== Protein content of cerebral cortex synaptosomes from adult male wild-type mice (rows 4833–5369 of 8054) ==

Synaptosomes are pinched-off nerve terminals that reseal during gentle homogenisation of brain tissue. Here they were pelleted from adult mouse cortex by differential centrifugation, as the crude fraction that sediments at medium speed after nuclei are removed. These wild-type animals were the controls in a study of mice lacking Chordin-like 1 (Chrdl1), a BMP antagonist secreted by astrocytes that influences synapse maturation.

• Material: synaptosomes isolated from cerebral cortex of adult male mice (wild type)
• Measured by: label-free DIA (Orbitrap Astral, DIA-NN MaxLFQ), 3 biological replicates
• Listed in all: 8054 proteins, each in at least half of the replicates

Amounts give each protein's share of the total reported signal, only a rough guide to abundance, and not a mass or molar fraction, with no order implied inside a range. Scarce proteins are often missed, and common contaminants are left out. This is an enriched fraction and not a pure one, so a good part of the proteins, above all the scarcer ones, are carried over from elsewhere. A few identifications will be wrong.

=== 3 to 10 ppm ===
• Aatk
• Abcc1
• Abhd17a
• Abhd8
• Acap3
• Acox3
• Adcy6
• Adra1b
• Adra2a
• Afap1
• Aftph
• Ago1
• Ago3
• Agtpbp1
• Ahsg
• Aifm2
• Ajap1
• Aldh1l2
• Alg10b
• Alg9
• Amacr
• Amdhd2
• Ankle2
• Ankrd13c
• Anxa4
• Ap4m1
• Apip
• Appbp2
• Arap1
• Arhgap12
• Arhgef25
• Arid1a
• Arl2bp
• Arl5b
• Arpp21
• Arrb2
• Atp6v0e2
• Atrx
• Azi2
• B3galt6
• B3glct
• B630019K06Rik
• Bag2
• Baiap3
• Bbs1
• Bccip
• Bicd2
• Cab39l
• Cables2
• Cacna1i
• Cacng4
• Camk1g
• Carmil3
• Caskin2
• Ccdc186
• Ccdc43
• Cdc123
• Cdc16
• Cdc27
• Cdh8
• Cdh9
• Celf3
• Chat
• Chd4
• Chga
• Chmp2b
• Chn2
• Chrm3
• Chrm4
• Clcc1
• Clcn2
• Clic6
• Clip4
• Cluh
• Cnnm3
• Cnot10
• Cnot11
• Cnot3
• Cog1
• Cog7
• Commd1
• Commd8
• Coq4
• Coq8b
• Cpeb4
• Cptp
• Cracd
• Ctbp2
• Cth
• Ctss
• Cxxc1
• Cyb5r4
• Cybc1
• Cyp4f14
• D17h6s53e
• Dact3
• Dapk3
• Dbh
• Dbr1
• Dcx
• Dcxr
• Ddn
• Ddr1
• Ddx19b
• Ddx23
• Degs1
• Dennd4c
• Dgat1
• Diablo
• Dixdc1
• Dmac2
• Dnajc10
• Dnajc27
• Dnajc8
• Dnal1
• Dner
• Dock11
• Dolk
• Dph2
• Dpm3
• Drap1
• Dtnb
• Dtx3
• Dync2i2
• Edf1
• Ednrb
• Eef1akmt2
• Eeig2
• Eftud2
• Ei24
• Eif5a2
• Elp5
• Elp6
• Enpp4
• Entpd3
• Entpd6
• Epb41l4b
• Epg5
• Epha6
• Epha7
• Erap1
• Erg28
• Fads3
• Fam169a
• Fam20b
• Fars2
• Fbxo25
• Fdft1
• Fdx2
• Ferry3
• Fez1
• Fgf13
• Fhod3
• Fig4
• Frs2
• Frs3
• Fubp3
• Fuca2
• Fv1
• Gabra2
• Gabra5
• Galnt17
• Galnt2
• Galt
• Garem2
• Gcc1
• Gcsh
• Gdpd5
• Ggt1
• Ghdc
• Git2
• Gjc2
• Glyctk
• Gm56451
• Gna12
• Gne
• Golga5
• Gorasp1
• Gpsm2
• Gpt2
• Grip1
• Gtf3c3
• H6pd
• Hap1
• Hbs1l
• Herc1
• Hnrnph3
• Hrh3
• Hs1bp3
• Hsd17b7
• Hspb1
• Htr2a
• Iap
• Ighm
• Igsf3
• Ikbkg
• Inpp5b
• Irf2bpl
• Irs2
• Jph4
• Kazn
• Kbtbd2
• Kcnc4
• Kcnj11
• Kcnj16
• Kcnj2
• Kcnmb4
• Kcnq5
• Kctd13
• Kctd17
• Kctd3
• Khk
• Klhl20
• Krit1
• Larp6
• Lgals8
• Lifr
• Limch1
• Lipa
• Lmf1
• Lpar1
• Lpcat1
• Lrfn3
• Lrrc8d
• Lsm2
• Lsm3
• Luc7l2
• Luc7l3
• Maea
• Man2a2
• Man2b2
• Mapk11
• Mapkapk2
• Mapkapk5
• Mast4
• Matk
• Matn4
• Mcam
• Mcf2l
• Megf8
• Megf9
• Mfge8
• Mgat2
• Morn4
• Mrpl20
• Mrpl30
• Mrpl55
• Mrps10
• Mrps18a
• Msto1
• Mtif3
• Mtmr6
• N6amt1
• Naa20
• Naglu
• Nalcn
• Napepld
• Nasp
• Ncbp1
• Ncbp2as2
• Ndufaf6
• Nek1
• Nek4
• Nek7
• Nek9
• Nemf
• Neto1
• Neto2
• Neu1
• Nfix
• Ngb
• Nhlrc3
• Niban1
• Ninj1
• Nkiras2
• Noct
• Nos1ap
• Npc1
• Npr2
• Nsg1
• Ntmt1
• Ntpcr
• Nudt14
• Nudt19
• Nup155
• Nxph1
• Nyap2
• Oard1
• Ogfod1
• Ogfrl1
• Olfm3
• Omp
• Orai2
• Otud7a
• P2rx7
• P4htm
• Pak1ip1
• Paqr4
• Paqr9
• Parvb
• Pcdh19
• Pcm1
• Pcmtd1
• Pcyt1a
• Pdcd4
• Pde1c
• Pde8a
• Pelp1
• Pex5
• Pfdn4
• Phka2
• Pi4kb
• Pik3r2
• Pip5k1b
• Pja2
• Pkp2
• Pla2g6
• Plcxd2
• Plek
• Plekhm3
• Plg
• Plin4
• Plod1
• Pofut2
• Polr2h
• Pomt2
• Ppcs
• Ppfia4
• Ppm1g
• Ppp1r14a
• Ppp1r16b
• Ppp2r2b
• Prkab1
• Prkci
• Prmt3
• Prrc2b
• Psmg2
• Ptar1
• Ptk7
• Ptpdc1
• Ptpn2
• Ptpn4
• Pxmp2
• Qtrt1
• R3hdm2
• Rab11fip3
• Rab27a
• Rab28
• Raf1
• Ranbp10
• Rasa2
• Raver1
• Rbbp5
• Rbl2
• Rbm25
• Rc3h1
• Rela
• Renbp
• Retreg1
• Rgs8
• Rhbdd2
• Rictor
• Rint1
• Riox1
• Rnf114
• Rnf126
• Rnf157
• Rnf25
• Rnf31
• Rnf34
• Rpgr
• Rpp14
• Rprd1b
• Rps6kb1
• Rrm2b
• Rufy2
• Rundc3b
• Ryr3
• S100a4
• Sap18b
• Scg5
• Scly
• Scrn2
• Sdc2
• Sdsl
• Sec24a
• Selenof
• Selenoo
• Selenow
• Sema6b
• Serpina1b
• Serpinb8
• Setdb1
• Sez6
• Sf3a2
• Sf3b1
• Sft2d2
• Sgce
• Sgsh
• Sh3rf1
• Sh3rf3
• Slc15a2
• Slc16a2
• Slc18a2
• Slc18a3
• Slc25a30
• Slc25a31
• Slc25a53
• Slc29a1
• Slc36a1
• Slc43a2
• Slc6a2
• Slc6a4
• Slitrk2
• Slitrk3
• Smarca4
• Smarcb1
• Smg1
• Smg5
• Smpd2
• Smu1
• Smyd3
• Snrnp70
• Snrpd2
• Sntb2
• Snu13
• Snx14
• Snx19
• Spon1
• Spred2
• Spry2
• Sptlc1
• Srsf10
• Sstr2
• Stard7
• Stat5b
• Stk38
• Stk4
• Stmn4
• Stom
• Stradb
• Sumo1
• Supt5h
• Susd5
• Syt6
• Szt2
• Tagln2
• Tbc1d13
• Tbc1d22a
• Tbc1d8b
• Tbr1
• Tcf25
• Tex2
• Tgm2
• Tgoln1
• Thnsl2
• Thumpd1
• Timm17a
• Timm21
• Tmcc3
• Tmed5
• Tmem100
• Tmem126b
• Tmem198
• Tmem200a
• Tmem222
• Tmem254
• Tmem63c
• Tmf1
• Tmppe
• Tmsb10
• Tmub1
• Tns3
• Tom1l1
• Tomm6
• Tor1a
• Tor1b
• Trak2
• Trex1
• Trim37
• Trip11
• Trip12
• Trmt1
• Trmt112
• Trmu
• Trp53rka
• Trpc6
• Tsc22d1
• Tspan9
• Tspo
• Ttbk1
• Ttc39b
• Ttc4
• Ttc9c
• Tvp23b
• Tyw5
• U2surp
• Ube2b
• Ube2e3
• Ube2g1
• Ube2g2
• Ube2q2
• Ubl7
• Ubr1
• Uck1
• Unc45a
• Unc79
• Usp13
• Usp19
• Usp33
• Uxs1
• Vldlr
• Vps37a
• Wasf2
• Washc1
• Washc3
• Wdr12
• Wdr17
• Wdr24
• Wdr5
• Wdr6
• Wnk3
• Wwc2
• Wwox
• Xpo4
• Xpo6
• Xpr1
• Ydjc
• Yipf4
• Ythdf1
• Zbtb8os
• Zdhhc3
• Zdhhc8
• Zfand2b
• Zfpl1
• Znf207
• Znrd2